Title: BT_0250 (Dihydroorotase (DHOase)) in Bacteroides thetaiotaomicron [Q8AB61]

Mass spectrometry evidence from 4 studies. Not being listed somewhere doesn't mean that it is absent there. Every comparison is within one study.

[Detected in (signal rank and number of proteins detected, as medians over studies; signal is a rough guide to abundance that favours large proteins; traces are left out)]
cultured cells (Bacteroides thetaiotaomicron with Agathobacter rectalis) — rank 300 of 2000 (1 study)
cultured cells — rank 530 of 1900 (4 studies, 330 to 880)

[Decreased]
Bacteroides thetaiotaomicron VPI-5482 cultures in minimal medium | egg-white protein vs glucose as sole carbon source | 2.6× (n=3)
Bacteroides thetaiotaomicron VPI-5482 cultures in minimal medium | soy protein vs glucose as sole carbon source | 2.5× (n=3)